Rattus norvegicus Ras-related protein M-Ras (Mras)

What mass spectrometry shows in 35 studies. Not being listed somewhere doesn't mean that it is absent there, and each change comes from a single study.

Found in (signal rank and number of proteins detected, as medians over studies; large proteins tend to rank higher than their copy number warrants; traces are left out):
• lateral septum | #830 of 3800 (1 study)
• cerebral cortex | #1200 of 3900 (1 study)
• nucleus accumbens | #2000 of 5900 (2 studies, 1500 to 2400)
• trigeminal ganglion | #1800 of 4800 (1 study)
• spinal cord | #2000 of 5500 (4 studies, 1100 to 3900)
• frontal cortex | #2200 of 5800 (2 studies, 1800 to 2500)
• hippocampus | #2000 of 4800 (7 studies, 1400 to 3200)
• urine | #1300 of 1900 (1 study)
• neocortex | #1700 of 3300 (1 study)
• brain | #1700 of 3100 (6 studies, 1500 to 2300)
• medial amygdala | #2300 of 4500 (1 study)
• bone marrow mesenchymal stromal cells | #3800 of 7300 (1 study)
• cortical neurons | #3000 of 4700 (1 study)
• atrial cardiomyocytes | #3000 of 4400 (1 study)
• neurointermediate lobe of pituitary | #3900 of 7400 (2 studies, 3500 to 4400)
• glomerulus | #3600 of 6200 (1 study)
• cerebellar white matter | #3400 of 4900 (1 study)
• kidney | #4400 of 7600 (2 studies, 4100 to 4600)

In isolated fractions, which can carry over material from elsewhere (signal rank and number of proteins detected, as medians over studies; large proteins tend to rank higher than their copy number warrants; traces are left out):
• brain, synaptic vesicles | #510 of 3200 (1 study)
• frontal cortex, synaptosomes | #2000 of 6700 (1 study)

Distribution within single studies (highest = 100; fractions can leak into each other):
• testis 100, brain 35

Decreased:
• membrane-enriched fraction of rat L6 myoblast cell line differentiated into myotubes; 3 days of differentiation vs undifferentiated myoblasts: 1.3× (n=3)
• membrane-enriched fraction of rat L6 myoblast cell line differentiated into myotubes; 7-day myotubes vs undifferentiated myoblasts: 1.3× (n=3)

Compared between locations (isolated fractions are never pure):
• Rattus norvegicus brain; synaptic vesicle fraction vs synaptosome fraction: 1.9× higher (n=3)
• Rattus norvegicus; liver vs brain: quantified only in brain (n=8, technical repeats)